Protein changes in human frontal cortex in Alzheimer's disease compared with non-demented controls

Post-mortem frontal cortex from donors with Alzheimer's disease at Braak stages 4 to 6 was compared with cortex from non-demented donors at Braak stages 0 to 3. Braak staging tracks the spread of neurofibrillary tau tangles. Tissue homogenates were analysed by label-free mass spectrometry.

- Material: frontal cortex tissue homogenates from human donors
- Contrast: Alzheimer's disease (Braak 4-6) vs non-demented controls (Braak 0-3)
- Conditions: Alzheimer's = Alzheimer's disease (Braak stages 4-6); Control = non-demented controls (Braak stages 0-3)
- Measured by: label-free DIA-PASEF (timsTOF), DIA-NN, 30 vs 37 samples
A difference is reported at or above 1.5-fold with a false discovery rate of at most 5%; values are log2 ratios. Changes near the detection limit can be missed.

Of 4168 proteins compared, 125 were higher and 186 lower in “Alzheimer's” than in “Control”.

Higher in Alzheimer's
A0A1B0GUL7 (Protein kinase domain-containing protein): +1.3; ICAM1 (Intercellular adhesion molecule 1): +1.3; MDK (Midkine): +1.3; COX6A1 (Cytochrome c oxidase subunit 6A1, mitochondrial): +1.2; GJA1 (Gap junction alpha-1 protein): +1.2; MCM7 (DNA replication licensing factor MCM7): +1.1; HAPLN2 (Hyaluronan and proteoglycan link protein 2): +1.1; YBX1 (Y-box-binding protein 1): +1.1; RALB (Ras-related protein Ral-B): +1.1; C17orf78 (Uncharacterized protein C17orf78): +1.1; MAP6D1 (MAP6 domain-containing protein 1): +1.0; HLA-DRA (HLA class II histocompatibility antigen, DR alpha chain): +1.0; LGI2 (Leucine-rich repeat LGI family member 2): +1.0; APCS (Serum amyloid P-component): +1.0; BASP1 (Brain acid soluble protein 1): +1.0; MYADM (Myeloid-associated differentiation marker): +1.0.
CD99 (CD99 antigen): +1.0; GLIPR2 (Golgi-associated plant pathogenesis-related protein 1): +1.0; PTN (Pleiotrophin): +1.0; FAM107A (Actin-associated protein FAM107A): +1.0; FBP1 (Fructose-1,6-bisphosphatase 1): +0.9; IGKC (Immunoglobulin kappa constant): +0.9; COL1A1 (Collagen alpha-1(I) chain): +0.9; C4B (Complement C4-B): +0.9; ZNF428 (Zinc finger protein 428): +0.9; ADIRF (Adipogenesis regulatory factor): +0.9; STK39 (STE20/SPS1-related proline-alanine-rich protein kinase): +0.9; SLC4A1 (Band 3 anion transport protein): +0.9; SLC6A1 (Sodium- and chloride-dependent GABA transporter 1): +0.9; ARPP19 (cAMP-regulated phosphoprotein 19): +0.9; GNG2 (Guanine nucleotide-binding protein G(I)/G(S)/G(O) subunit gamma-2): +0.9; LTF (Lactotransferrin): +0.9.
NT5E (5'-nucleotidase): +0.8; VCAN (Versican core protein): +0.8; SLC38A2 (Sodium-coupled neutral amino acid symporter 2): +0.8; S100A1 (Protein S100-A1): +0.8; SCIN (Scinderin): +0.8; NPC2 (NPC intracellular cholesterol transporter 2): +0.8; CD82 (CD82 antigen): +0.8; ENTPD1 (Ectonucleoside triphosphate diphosphohydrolase 1): +0.8; MATN2 (Matrilin-2): +0.8; COL4A1 (Collagen alpha-1(IV) chain): +0.8; PI16 (Peptidase inhibitor 16): +0.8; SPP1 (Osteopontin): +0.8; MOBP (Myelin-associated oligodendrocyte basic protein): +0.8; CAPZA1 (F-actin-capping protein subunit alpha-1): +0.8; CD44 (CD44 antigen): +0.8; C6 (Complement component C6): +0.8.
FAIM2 (Protein lifeguard 2): +0.8; ELAVL2 (ELAV-like protein 2): +0.8; PSMB8 (Proteasome subunit beta type-8): +0.8; SQSTM1 (Sequestosome-1): +0.8; GMPR (GMP reductase 1): +0.8; HAPLN1 (Hyaluronan and proteoglycan link protein 1): +0.7; CAPZA2 (F-actin-capping protein subunit alpha-2): +0.7; PNPO (Pyridoxine-5'-phosphate oxidase): +0.7; OMG (Oligodendrocyte-myelin glycoprotein): +0.7; ACTA2 (Actin, aortic smooth muscle): +0.7; THY1 (Thy-1 membrane glycoprotein): +0.7; RAP1B (Ras-related protein Rap-1b): +0.7; CRABP1 (Cellular retinoic acid-binding protein 1): +0.7; CD151 (CD151 antigen): +0.7; RAP2C (Ras-related protein Rap-2c): +0.7; AHNAK (Neuroblast differentiation-associated protein AHNAK): +0.7.
RAB41 (Ras-related protein Rab-41): +0.7; GNG12 (Guanine nucleotide-binding protein G(I)/G(S)/G(O) subunit gamma-12): +0.7; THBS1 (Thrombospondin-1): +0.7; A1BG (Alpha-1B-glycoprotein): +0.7; GMFG (Glia maturation factor gamma): +0.7; TP53BP1 (TP53-binding protein 1): +0.7; CDS2 (Phosphatidate cytidylyltransferase 2): +0.7; MGST1 (Microsomal glutathione S-transferase 1): +0.7; PRNP (Major prion protein): +0.7; PRELP (Prolargin): +0.7; CNTFR (Ciliary neurotrophic factor receptor subunit alpha): +0.7; SLC5A3 (Sodium/myo-inositol cotransporter): +0.7; ANO6 (Anoctamin-6): +0.7; KCNA1 (Potassium voltage-gated channel subfamily A member 1): +0.7; ENTPD2 (Ectonucleoside triphosphate diphosphohydrolase 2): +0.7; ALDH1L2 (Mitochondrial 10-formyltetrahydrofolate dehydrogenase): +0.7.
PNP (Purine nucleoside phosphorylase): +0.7; SF3B5 (Splicing factor 3B subunit 5): +0.7; SRPRB (Signal recognition particle receptor subunit beta): +0.7; ANKRD31 (Ankyrin repeat domain-containing protein 31): +0.7; CD59 (CD59 glycoprotein): +0.7; IGHV3-23/IGHV3-30/IGHV3-30-5 (Immunoglobulin heavy variable 3-23): +0.7; FABP5 (Fatty acid-binding protein 5): +0.7; PSMB9 (Proteasome subunit beta type-9): +0.7; PLCD3 (1-phosphatidylinositol 4,5-bisphosphate phosphodiesterase delta-3): +0.7; SLC1A3 (Excitatory amino acid transporter 1): +0.7; CD163 (Scavenger receptor cysteine-rich type 1 protein M130): +0.7; PTER (N-acetyltaurine hydrolase): +0.6; CTSH (Pro-cathepsin H): +0.6; EMC8 (ER membrane protein complex subunit 8): +0.6; CD109 (CD109 antigen): +0.6; MSMO1 (Methylsterol monooxygenase 1): +0.6.
TOMM22 (Mitochondrial import receptor subunit TOM22 homolog): +0.6; MYCBP (c-Myc-binding protein): +0.6; EXOSC4 (Exosome complex component RRP41): +0.6; SLC7A11 (Cystine/glutamate transporter): +0.6; C4A (Complement C4-A): +0.6; ILF2 (Interleukin enhancer-binding factor 2): +0.6; IGKV1-6 (Immunoglobulin kappa variable 1-6): +0.6; CNTN1 (Contactin-1): +0.6; PLSCR4 (Phospholipid scramblase 4): +0.6; ENPP6 (Glycerophosphocholine cholinephosphodiesterase ENPP6): +0.6; CA2 (Carbonic anhydrase 2): +0.6; TMSB4X (Thymosin beta-4): +0.6; ERLIN2 (Erlin-2): +0.6; U2AF2 (Splicing factor U2AF 65 kDa subunit): +0.6; DNAJC5 (DnaJ homolog subfamily C member 5): +0.6; MFSD4A (Major facilitator superfamily domain-containing protein 4A): +0.6.
CLDND1 (Claudin domain-containing protein 1): +0.6; TMEM120B (Transmembrane protein 120B): +0.6; PPT1 (Palmitoyl-protein thioesterase 1): +0.6; F3 (Tissue factor): +0.6; ITIH4 (Inter-alpha-trypsin inhibitor heavy chain H4): +0.6; HM13 (Signal peptide peptidase): +0.6; PDLIM4 (PDZ and LIM domain protein 4): +0.6; SLC39A12 (Zinc transporter ZIP12): +0.6; NT5C (5'(3')-deoxyribonucleotidase, cytosolic type): +0.6; ANXA1 (Annexin A1): +0.6; OLFM1 (Noelin): +0.6; CHGA (Chromogranin-A): +0.6; H2AZ1/H2AZ2 (Histone H2A.Z): +0.6.

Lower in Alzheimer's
MT3 (Metallothionein-3): -2.1; TSTD1 (Thiosulfate:glutathione sulfurtransferase): -1.3; COMMD4 (COMM domain-containing protein 4): -1.3; XRCC5 (X-ray repair cross-complementing protein 5): -1.2; UCHL5 (Ubiquitin carboxyl-terminal hydrolase isozyme L5): -1.2; YWHAG (14-3-3 protein gamma): -1.2; VGF (Neurosecretory protein VGF): -1.2; YWHAB (14-3-3 protein beta/alpha): -1.2; MICOS13 (MICOS complex subunit MIC13): -1.2; CHMP7 (Charged multivesicular body protein 7): -1.2; CCK (Cholecystokinin): -1.1; TGM2 (Protein-glutamine gamma-glutamyltransferase 2): -1.1; YWHAZ (14-3-3 protein zeta/delta): -1.0; PRRT2 (Proline-rich transmembrane protein 2): -1.0; PPEF1 (Serine/threonine-protein phosphatase with EF-hands 1): -1.0; DDX1 (ATP-dependent RNA helicase DDX1): -1.0; SMYD5 (Protein-lysine N-trimethyltransferase SMYD5): -1.0; DUSP3 (Dual specificity protein phosphatase 3): -1.0; SMAP1 (Stromal membrane-associated protein 1): -1.0; PPP2R5B (Serine/threonine-protein phosphatase 2A 56 kDa regulatory subunit beta isoform): -0.9; HNRNPLL (Heterogeneous nuclear ribonucleoprotein L-like): -0.9; VTA1 (Vacuolar protein sorting-associated protein VTA1 homolog): -0.9.
XRCC6 (X-ray repair cross-complementing protein 6): -0.9; PRKDC (DNA-dependent protein kinase catalytic subunit): -0.9; CRIP1 (Cysteine-rich protein 1): -0.9; RPRD1B (Regulation of nuclear pre-mRNA domain-containing protein 1B): -0.9; YWHAH (14-3-3 protein eta): -0.9; MAPK10 (Mitogen-activated protein kinase 10): -0.9; SYNGR3 (Synaptogyrin-3): -0.9; AP3S1 (AP-3 complex subunit sigma-1): -0.9; NUDT9 (ADP-ribose pyrophosphatase, mitochondrial): -0.9; HSCB (Iron-sulfur cluster co-chaperone protein HscB): -0.9; INPP4A (Inositol polyphosphate-4-phosphatase type I A): -0.9; NUDCD3 (NudC domain-containing protein 3): -0.9; CDK5RAP3 (CDK5 regulatory subunit-associated protein 3): -0.9; CORO1A (Coronin-1A): -0.9; KIAA0513 (Uncharacterized protein KIAA0513): -0.9; CSE1L (Exportin-2): -0.9; NCK2 (Cytoplasmic protein NCK2): -0.9; HTATIP2 (Protein HTATIP2): -0.8; PLCL2 (Inactive phospholipase C-like protein 2): -0.8; PPME1 (Protein phosphatase methylesterase 1): -0.8; OTUB1 (Ubiquitin thioesterase OTUB1): -0.8; CTNNBL1 (Beta-catenin-like protein 1): -0.8.
PTGES3 (Prostaglandin E synthase 3): -0.8; FDX2 (Ferredoxin-2, mitochondrial): -0.8; GORASP2 (Golgi reassembly-stacking protein 2): -0.8; HSP90AB1 (Heat shock protein HSP 90-beta): -0.8; SNRPF (Small nuclear ribonucleoprotein F): -0.8; DCTN3 (Dynactin subunit 3): -0.8; TTC39C (Tetratricopeptide repeat protein 39C): -0.8; TBCB (Tubulin-folding cofactor B): -0.8; ZNRD2 (Protein ZNRD2): -0.8; YWHAQ (14-3-3 protein theta): -0.8; SLC4A7 (Sodium bicarbonate cotransporter 3): -0.8; CLUH (Clustered mitochondria protein homolog): -0.8; FAM98B (Protein FAM98B): -0.8; FARSB (Phenylalanine--tRNA ligase beta subunit): -0.8; EIF1AX (Eukaryotic translation initiation factor 1A, X-chromosomal): -0.8; SMAP2 (Stromal membrane-associated protein 2): -0.8; SAT2 (Thialysine N-epsilon-acetyltransferase): -0.8; AGPAT1 (1-acyl-sn-glycerol-3-phosphate acyltransferase alpha): -0.8; RDH13 (Retinol dehydrogenase 13): -0.8; AP1S1 (AP-1 complex subunit sigma-1A): -0.8; SYT12 (Synaptotagmin-12): -0.8; COX7C (Cytochrome c oxidase subunit 7C, mitochondrial): -0.8.
PPID (Peptidyl-prolyl cis-trans isomerase D): -0.8; GATC (Glutamyl-tRNA(Gln) amidotransferase subunit C, mitochondrial): -0.8; KIF1A (Kinesin-like protein KIF1A): -0.8; STXBP6 (Syntaxin-binding protein 6): -0.8; FAF1 (FAS-associated factor 1): -0.8; RPL13 (Large ribosomal subunit protein eL13): -0.8; COMMD3 (COMM domain-containing protein 3): -0.8; MOCS2 (Molybdopterin synthase sulfur carrier subunit): -0.8; PHYHIP (Phytanoyl-CoA hydroxylase-interacting protein): -0.8; NECAB1 (N-terminal EF-hand calcium-binding protein 1): -0.8; SRGAP2 (SLIT-ROBO Rho GTPase-activating protein 2): -0.8; PIGR (Polymeric immunoglobulin receptor): -0.8; TTC19 (Tetratricopeptide repeat protein 19, mitochondrial): -0.8; CKB (Creatine kinase B-type): -0.8; SCYL1 (N-terminal kinase-like protein): -0.8; FGFR1OP2 (FGFR1 oncogene partner 2): -0.8; DEFA1/DEFA3 (Neutrophil defensin 1): -0.8; STMN2 (Stathmin-2): -0.8; USP4 (Ubiquitin carboxyl-terminal hydrolase 4): -0.8; CHMP5 (Charged multivesicular body protein 5): -0.7; STAM2 (Signal transducing adapter molecule 2): -0.7; HACE1 (E3 ubiquitin-protein ligase HACE1): -0.7.
TXNDC9 (Thioredoxin domain-containing protein 9): -0.7; SRSF3 (Serine/arginine-rich splicing factor 3): -0.7; SHISA4 (Protein shisa-4): -0.7; PHF24 (PHD finger protein 24): -0.7; LRRC40 (Leucine-rich repeat-containing protein 40): -0.7; UBR1 (E3 ubiquitin-protein ligase UBR1): -0.7; MTX3 (Metaxin-3): -0.7; LRPPRC (Leucine-rich PPR motif-containing protein, mitochondrial): -0.7; ACAP2 (Arf-GAP with coiled-coil, ANK repeat and PH domain-containing protein 2): -0.7; CTPS1 (CTP synthase 1): -0.7; DNM3 (Dynamin-3): -0.7; HMOX2 (Heme oxygenase 2): -0.7; AAMP (Angio-associated migratory cell protein): -0.7; PIP4K2C (Phosphatidylinositol 5-phosphate 4-kinase type-2 gamma): -0.7; LASP1 (LIM and SH3 domain protein 1): -0.7; CARM1 (Histone-arginine methyltransferase CARM1): -0.7; RAP1GDS1 (Rap1 GTPase-GDP dissociation stimulator 1): -0.7; ANP32E (Acidic leucine-rich nuclear phosphoprotein 32 family member E): -0.7; SUCLA2 (Succinate--CoA ligase [ADP-forming] subunit beta, mitochondrial): -0.7; BROX (BRO1 domain-containing protein BROX): -0.7; PPIL3 (Peptidyl-prolyl cis-trans isomerase-like 3): -0.7; PDXK (Pyridoxal kinase): -0.7.
GNB2 (Guanine nucleotide-binding protein G(I)/G(S)/G(T) subunit beta-2): -0.7; ABRACL (Costars family protein ABRACL): -0.7; VARS1 (Valine--tRNA ligase): -0.7; G3BP2 (Ras GTPase-activating protein-binding protein 2): -0.7; KIF13B (Kinesin-like protein KIF13B): -0.7; TNS3 (Tensin-3): -0.7; SRRT (Serrate RNA effector molecule homolog): -0.7; CYRIA (CYFIP-related Rac1 interactor A): -0.7; U2SURP (U2 snRNP-associated SURP motif-containing protein): -0.7; GLS2 (Glutaminase liver isoform, mitochondrial): -0.7; MPP1 (55 kDa erythrocyte membrane protein): -0.7; IRGQ (Immunity-related GTPase family Q protein): -0.7; FARSA (Phenylalanine--tRNA ligase alpha subunit): -0.7; ATP5F1A (ATP synthase F(1) complex subunit alpha, mitochondrial): -0.7; SEC13 (Protein SEC13 homolog): -0.7; GAD1 (Glutamate decarboxylase 1): -0.7; TNPO1 (Transportin-1): -0.7; DIS3L2 (DIS3-like exonuclease 2): -0.6; CCDC91 (Coiled-coil domain-containing protein 91): -0.6; ARIH1 (E3 ubiquitin-protein ligase ARIH1): -0.6; RABGGTA (Geranylgeranyl transferase type-2 subunit alpha): -0.6; AP3M2 (AP-3 complex subunit mu-2): -0.6.
ATIC (Bifunctional purine biosynthesis protein ATIC): -0.6; SMS (Spermine synthase): -0.6; IPO9 (Importin-9): -0.6; NONO (Non-POU domain-containing octamer-binding protein): -0.6; NRGN (Neurogranin): -0.6; SLC25A42 (Mitochondrial coenzyme A transporter SLC25A42): -0.6; DUSP23 (Dual specificity protein phosphatase 23): -0.6; CCDC136 (Coiled-coil domain-containing protein 136): -0.6; NUDT3 (Diphosphoinositol polyphosphate phosphohydrolase 1): -0.6; VAMP2 (Vesicle-associated membrane protein 2): -0.6; CLVS1 (Clavesin-1): -0.6; HNRNPH1 (Heterogeneous nuclear ribonucleoprotein H): -0.6; AP3B2 (AP-3 complex subunit beta-2): -0.6; GNL1 (Guanine nucleotide-binding protein-like 1): -0.6; LINGO2 (Leucine-rich repeat and immunoglobulin-like domain-containing nogo receptor-interacting protein 2): -0.6; CAPRIN1 (Caprin-1): -0.6; RFK (Riboflavin kinase): -0.6; PUM1 (Pumilio homolog 1): -0.6; BCKDHB (2-oxoisovalerate dehydrogenase subunit beta, mitochondrial): -0.6; SLK (STE20-like serine/threonine-protein kinase): -0.6; ENY2 (Transcription and mRNA export factor ENY2): -0.6; RPS5 (Small ribosomal subunit protein uS7): -0.6.
PPM1E (Protein phosphatase 1E): -0.6; PPCS (Phosphopantothenate--cysteine ligase): -0.6; HNRNPA3 (Heterogeneous nuclear ribonucleoprotein A3): -0.6; RANBP6 (Ran-binding protein 6): -0.6; STAM (Signal transducing adapter molecule 1): -0.6; RABGEF1 (Rab5 GDP/GTP exchange factor): -0.6; USP8 (Ubiquitin carboxyl-terminal hydrolase 8): -0.6; XPO4 (Exportin-4): -0.6; KIF5C (Kinesin heavy chain isoform 5C): -0.6; RABGAP1L (Rab GTPase-activating protein 1-like): -0.6; CCDC43 (Coiled-coil domain-containing protein 43): -0.6; FSD1 (Fibronectin type III and SPRY domain-containing protein 1): -0.6; MT-ATP8 (ATP synthase F(0) complex subunit 8): -0.6; STXBP1 (Syntaxin-binding protein 1): -0.6; WBP2 (WW domain-binding protein 2): -0.6; ECPAS (Proteasome adapter and scaffold protein ECM29): -0.6; AARS1 (Alanine--tRNA ligase, cytoplasmic): -0.6; CCT6B (T-complex protein 1 subunit zeta-2): -0.6; CMPK1 (UMP-CMP kinase): -0.6; DENND10P1/DENND10 (Putative DENN domain-containing protein 10 B): -0.6; WDFY1 (WD repeat and FYVE domain-containing protein 1): -0.6; RPS25 (Small ribosomal subunit protein eS25): -0.6.
CLTB (Clathrin light chain B): -0.6; CADPS2 (Calcium-dependent secretion activator 2): -0.6; NUDT4 (Diphosphoinositol polyphosphate phosphohydrolase 2): -0.6; GCLC (Glutamate--cysteine ligase catalytic subunit): -0.6; FKBP1B (Peptidyl-prolyl cis-trans isomerase FKBP1B): -0.6; PDE1B (Dual specificity calcium/calmodulin-dependent 3',5'-cyclic nucleotide phosphodiesterase 1B): -0.6; DENND4C (DENN domain-containing protein 4C): -0.6; ARL2 (ADP-ribosylation factor-like protein 2): -0.6; COMMD2 (COMM domain-containing protein 2): -0.6; ARHGAP26 (Rho GTPase-activating protein 26): -0.6.

Midkine, pleiotrophin, ICAM1, connexin-43 (GJA1), HLA-DRA, complement C4B and serum amyloid P component are higher in disease. These point to astrocytic and microglial activation and to proteins that accumulate with amyloid plaques. Neuronal and synaptic proteins such as MT3, VGF, cholecystokinin and several 14-3-3 isoforms are lower.